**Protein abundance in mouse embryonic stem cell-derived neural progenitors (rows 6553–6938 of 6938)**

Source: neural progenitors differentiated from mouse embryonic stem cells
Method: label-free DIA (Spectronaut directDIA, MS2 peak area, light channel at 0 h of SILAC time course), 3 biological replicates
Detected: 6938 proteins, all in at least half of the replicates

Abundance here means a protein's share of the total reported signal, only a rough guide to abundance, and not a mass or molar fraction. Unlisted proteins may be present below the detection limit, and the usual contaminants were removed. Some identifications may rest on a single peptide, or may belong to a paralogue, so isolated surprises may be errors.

| gene name | share (ppm) |
| --- | --- |
| Brca2 | 3.5 |
| Rfxap | 3.5 |
| Efr3b | 3.5 |
| Hspa12b | 3.5 |
| Arhgap42 | 3.5 |
| Fndc3b | 3.5 |
| Nexn | 3.5 |
| Brwd3 | 3.4 |
| Fbxo21 | 3.4 |
| Myo19 | 3.4 |
| Adgra3 | 3.4 |
| Slc25a35 | 3.4 |
| Hoxb6 | 3.4 |
| Atp9b | 3.4 |
| Pigo | 3.4 |
| Shtn1 | 3.4 |
| Tmcc1 | 3.4 |
| Cbx8 | 3.4 |
| Fbxl8 | 3.4 |
| Alg6 | 3.4 |
| Lyn | 3.4 |
| Rnd3 | 3.4 |
| S100a13 | 3.4 |
| Kif13a | 3.3 |
| Slc25a21 | 3.3 |
| Pabir1 | 3.3 |
| Zbtb9 | 3.3 |
| Txndc16 | 3.3 |
| Vav2 | 3.3 |
| B4galt7 | 3.3 |
| Golga1 | 3.3 |
| Zfp37 | 3.3 |
| Mapkapk3 | 3.3 |
| Eapp | 3.3 |
| Gpcpd1 | 3.3 |
| Stk11ip | 3.3 |
| Mpc2 | 3.3 |
| Spats2l | 3.3 |
| Optn | 3.3 |
| Efnb2 | 3.3 |
| Faap20 | 3.2 |
| Trappc9 | 3.2 |
| Ogg1 | 3.2 |
| Sanbr | 3.2 |
| Lmbrd2 | 3.2 |
| Rpgrip1l | 3.2 |
| Dmxl1 | 3.2 |
| Septin5 | 3.2 |
| Trdmt1 | 3.2 |
| Nuak2 | 3.2 |
| Chfr | 3.2 |
| Ggnbp2 | 3.2 |
| Dnm3 | 3.2 |
| Srd5a3 | 3.2 |
| B3gat3 | 3.2 |
| Ephb3 | 3.1 |
| Rad17 | 3.1 |
| Spin4 | 3.1 |
| Ptp4a1 | 3.1 |
| Itpkc | 3.1 |
| Mier2 | 3.1 |
| Slc30a5 | 3.1 |
| Hs6st1 | 3.1 |
| Fbxo7 | 3.1 |
| Mcrip2 | 3.1 |
| Cep162 | 3.1 |
| Chd6 | 3.1 |
| Il6st | 3.1 |
| Aktip | 3 |
| Srebf1 | 3 |
| Fer | 3 |
| Mgat1 | 3 |
| Aff3 | 3 |
| Ccdc186 | 3 |
| Hap1 | 3 |
| Gamt | 3 |
| Pigm | 3 |
| Tyro3 | 2.9 |
| Csnk1g1 | 2.9 |
| Jund | 2.9 |
| Oxnad1 | 2.9 |
| Fyn | 2.9 |
| Borcs6 | 2.9 |
| Wdcp | 2.9 |
| Arrdc1 | 2.9 |
| Lgr4 | 2.9 |
| Tubb1 | 2.9 |
| Caprin2 | 2.9 |
| Tab2 | 2.9 |
| Ube2q2 | 2.9 |
| Limch1 | 2.9 |
| Jtb | 2.9 |
| Rnf10 | 2.9 |
| Frmd5 | 2.9 |
| Snrnp25 | 2.9 |
| Amotl2 | 2.9 |
| Foxa2 | 2.9 |
| Fan1 | 2.8 |
| Bmp1 | 2.8 |
| Rnf141 | 2.8 |
| Ano8 | 2.8 |
| Dnajb5 | 2.8 |
| Lrch4 | 2.8 |
| Dmtf1 | 2.8 |
| Ric3 | 2.8 |
| Rhobtb3 | 2.8 |
| Lpcat4 | 2.8 |
| G2e3 | 2.8 |
| Maff | 2.8 |
| Nid1 | 2.8 |
| Aptx | 2.8 |
| Q8VE95 | 2.8 |
| Slc7a6 | 2.8 |
| Pnpla2 | 2.7 |
| Fbxo42 | 2.7 |
| Nbea | 2.7 |
| Bin3 | 2.7 |
| Mtnap1 | 2.7 |
| Triap1 | 2.7 |
| Sacs | 2.7 |
| Taok2 | 2.7 |
| Tyk2 | 2.7 |
| Sipa1l3 | 2.7 |
| Hsf2 | 2.7 |
| Isoc2a | 2.7 |
| Elavl3 | 2.7 |
| Togaram1 | 2.7 |
| Klhl13 | 2.7 |
| Rftn1 | 2.7 |
| Dnaja4 | 2.7 |
| Rpap2 | 2.7 |
| Itprip | 2.6 |
| Mocs1 | 2.6 |
| Rnf115 | 2.6 |
| Gtpbp2 | 2.6 |
| Pcnx3 | 2.6 |
| Pigl | 2.6 |
| Btbd9 | 2.6 |
| Arhgef17 | 2.6 |
| Rnf13 | 2.6 |
| Alcam | 2.6 |
| Galns | 2.6 |
| Bnip2 | 2.6 |
| Mthfs | 2.6 |
| Mcph1 | 2.6 |
| Ccp110 | 2.6 |
| Stx1b | 2.6 |
| Amd2/Amd1 | 2.6 |
| Oscp1 | 2.5 |
| Bcl2 | 2.5 |
| Dcun1d4 | 2.5 |
| Creg1 | 2.5 |
| Zik1 | 2.5 |
| Tmem164 | 2.5 |
| Slx4ip | 2.5 |
| Cntrob | 2.5 |
| Ttc19 | 2.5 |
| Zfyve26 | 2.5 |
| Tsen15 | 2.5 |
| Glrx2 | 2.5 |
| Ift20 | 2.5 |
| Nadsyn1 | 2.4 |
| Ostc | 2.4 |
| Wdsub1 | 2.4 |
| Lyrm9 | 2.4 |
| Wee1 | 2.4 |
| Tshz3 | 2.4 |
| Pde4dip | 2.4 |
| Bola3 | 2.4 |
| Mfn2 | 2.4 |
| Sox11 | 2.4 |
| Krt7 | 2.3 |
| Stra8 | 2.3 |
| Smpd3 | 2.3 |
| Alg1 | 2.3 |
| Cln8 | 2.3 |
| Castor2 | 2.3 |
| Nat2 | 2.3 |
| Mterf2 | 2.3 |
| B3galt6 | 2.3 |
| Ube2e1 | 2.3 |
| Ticrr | 2.3 |
| B3gnt5 | 2.3 |
| Tpk1 | 2.3 |
| Arnt2 | 2.3 |
| Prr14 | 2.3 |
| Asb6 | 2.2 |
| Stk11 | 2.2 |
| Efcab7 | 2.2 |
| Slc5a6 | 2.2 |
| Cxxc5 | 2.2 |
| Sesn3 | 2.2 |
| Hps1 | 2.2 |
| Vezt | 2.2 |
| Cpt1c | 2.2 |
| Vps54 | 2.2 |
| Ppm1e | 2.2 |
| Sec14l1 | 2.2 |
| Mier3 | 2.2 |
| Rgma | 2.1 |
| Brip1 | 2.1 |
| Sirt5 | 2.1 |
| Fam234b | 2.1 |
| Rgs12 | 2.1 |
| Dtna | 2.1 |
| Cant1 | 2.1 |
| Rbm18 | 2.1 |
| Eef2kmt | 2.1 |
| Kdm8 | 2.1 |
| Mast4 | 2 |
| Epb41l1 | 2 |
| PcgF3 | 2 |
| Dgke | 2 |
| Camkk2 | 2 |
| Crtc1 | 2 |
| Ube2j2 | 2 |
| Fam120b | 2 |
| Fez1 | 2 |
| Tpst2 | 1.9 |
| Igsf3 | 1.9 |
| Sfxn3 | 1.9 |
| Erap1 | 1.9 |
| Alg10b | 1.9 |
| Setd1b | 1.9 |
| Ttc14 | 1.9 |
| Znf276 | 1.9 |
| Stk35 | 1.9 |
| Hps6 | 1.8 |
| Znf319 | 1.8 |
| Gtdc1 | 1.8 |
| Sfrp2 | 1.8 |
| Spop | 1.8 |
| Smo | 1.8 |
| Hyls1 | 1.8 |
| Casp7 | 1.8 |
| Atrn | 1.8 |
| Abhd14b | 1.8 |
| Ap3m2 | 1.8 |
| Cep120 | 1.8 |
| Pacsin1 | 1.8 |
| Ackr3 | 1.8 |
| Wdr47 | 1.8 |
| Phox2b | 1.8 |
| Igfbp4 | 1.8 |
| Kit | 1.8 |
| Zc3hav1 | 1.8 |
| Ppdpf | 1.8 |
| Mon1b | 1.8 |
| Arhgef10l | 1.8 |
| Mthfd2l | 1.8 |
| Msl3 | 1.8 |
| Adgrg1 | 1.7 |
| Pex7 | 1.7 |
| Ndst1 | 1.7 |
| Etfrf1 | 1.7 |
| Irak1 | 1.7 |
| Plekhm1 | 1.7 |
| Vcan | 1.7 |
| Cachd1 | 1.7 |
| Mmadhc | 1.7 |
| Nbr1 | 1.7 |
| Miga2 | 1.7 |
| Rab11fip2 | 1.7 |
| Lrrcc1 | 1.6 |
| Nhej1 | 1.6 |
| Zfp1 | 1.6 |
| Nectin3 | 1.6 |
| Elovl2 | 1.6 |
| Pbxip1 | 1.6 |
| Cep72 | 1.6 |
| Cyp4f3 | 1.6 |
| Tiam1 | 1.6 |
| Rad51b | 1.6 |
| Stard3 | 1.6 |
| Osbpl10 | 1.6 |
| Mapkap1 | 1.6 |
| Ckmt1 | 1.6 |
| Ddc | 1.6 |
| Rgp1 | 1.6 |
| Cd59a | 1.6 |
| Prkd2 | 1.5 |
| Tm2d3 | 1.5 |
| Capn15 | 1.5 |
| Vgll4 | 1.5 |
| Btd | 1.5 |
| Zer1 | 1.5 |
| Antkmt | 1.5 |
| Senp2 | 1.5 |
| Plpp6 | 1.4 |
| Cpap | 1.4 |
| Wdr44 | 1.4 |
| Nrk | 1.4 |
| Vldlr | 1.4 |
| Raver2 | 1.4 |
| Plekhh3 | 1.4 |
| Kif24 | 1.4 |
| Znf513 | 1.4 |
| Dpp8 | 1.4 |
| Elovl1 | 1.4 |
| Clec16a | 1.3 |
| Fam171a2 | 1.3 |
| Mark1 | 1.3 |
| Smyd4 | 1.3 |
| Ankrd52 | 1.3 |
| Gpr180 | 1.3 |
| Slc26a2 | 1.3 |
| Sash1 | 1.3 |
| Megf6 | 1.3 |
| Sirt4 | 1.3 |
| Tfb2m | 1.2 |
| Hddc3 | 1.2 |
| Foxj3 | 1.2 |
| St7 | 1.2 |
| Amot | 1.2 |
| Inpp5a | 1.2 |
| Cnnm2 | 1.2 |
| Sh3pxd2a | 1.2 |
| Tmlhe | 1.1 |
| Tmem131l | 1.1 |
| Alkbh7 | 1.1 |
| Fras1 | 1.1 |
| Fam193b | 1.1 |
| Q8R092 | 1.1 |
| Tle5 | 1.1 |
| Pgap4 | 1.1 |
| Zfyve21 | 1 |
| Arhgef25 | 1 |
| Rufy2 | 1 |
| Tgfb1i1 | 1 |
| Rara | 1 |
| Rgl2 | 0.99 |
| Inpp5k | 0.99 |
| Ap5b1 | 0.97 |
| Arl5a | 0.97 |
| Aldh1b1 | 0.96 |
| Sclt1 | 0.94 |
| P0C913 | 0.94 |
| Lztr1 | 0.93 |
| Exo1 | 0.9 |
| Rmdn1 | 0.89 |
| Txn2 | 0.89 |
| Slc43a1 | 0.88 |
| Armc5 | 0.87 |
| Ino80 | 0.85 |
| Sirt7 | 0.84 |
| Gtpbp6 | 0.8 |
| Immp1l | 0.8 |
| Znf131 | 0.79 |
| Fancg | 0.79 |
| Dmxl2 | 0.76 |
| Dcun1d2 | 0.76 |
| Dixdc1 | 0.76 |
| B1ARW8 | 0.74 |
| Slit3 | 0.74 |
| Thsd4 | 0.73 |
| Mlx | 0.72 |
| Cdc42bpa | 0.72 |
| Sbf2 | 0.7 |
| Slc1a3 | 0.69 |
| Depdc1b | 0.69 |
| R3hdm2 | 0.69 |
| Icoslg | 0.66 |
| Miga1 | 0.65 |
| Slit1 | 0.65 |
| Cyld | 0.61 |
| Fam135a | 0.58 |
| Bex1 | 0.58 |
| Chd5 | 0.57 |
| Dcp1b | 0.57 |
| Zbtb17 | 0.55 |
| Slc5a3 | 0.54 |
| Cxcr4 | 0.53 |
| Pja2 | 0.5 |
| Asnsd1 | 0.49 |
| Tspyl4 | 0.48 |
| Mink1 | 0.44 |
| Kif18a | 0.42 |
| Dgkq | 0.32 |
| Acvr1b | 0.22 |
| Elapor2 | 0.16 |
| Fam114a1 | 0.15 |
| Cldnd1 | 0.08 |
| Cstpp1 | 0.076 |
| Smurf2 | 0.072 |
| Slc25a38 | 0.00096 |
| Ormdl1 | 0.00092 |